== Lyrm2, LYR motif-containing protein 2, Rattus norvegicus [B2GV91] ==

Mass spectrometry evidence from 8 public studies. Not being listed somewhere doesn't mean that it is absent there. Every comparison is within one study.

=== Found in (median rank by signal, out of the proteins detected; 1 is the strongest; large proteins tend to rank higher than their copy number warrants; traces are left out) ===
- kidney tubules — no. 1600 of 5900 (1 study)
- atrial cardiomyocytes — no. 1700 of 4400 (1 study)
- glomerulus — no. 2200 of 6200 (1 study)
- heart — no. 3000 of 6400 (3 studies, 2500 to 3500)
- INS-1E cells — no. 5300 of 10000 (1 study)
- heart primordium — no. 4500 of 7200 (1 study)
- primitive heart tube — no. 4600 of 7100 (1 study)
- spinal cord — no. 5000 of 7100 (1 study)